Rattus norvegicus LOC100911422 Nuclear migration protein nudC-like [A0A0G2K0V8]

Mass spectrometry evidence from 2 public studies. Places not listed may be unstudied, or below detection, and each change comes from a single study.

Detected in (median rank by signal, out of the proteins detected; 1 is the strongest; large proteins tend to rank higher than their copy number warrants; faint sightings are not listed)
• spermatocytes [rank 92 of 4300 (1 study)]
• spermatids [rank 94 of 4200 (1 study)]
• Sertoli cells [rank 500 of 4400 (1 study)]
• neurointermediate lobe of pituitary [rank 720 of 7000 (1 study)]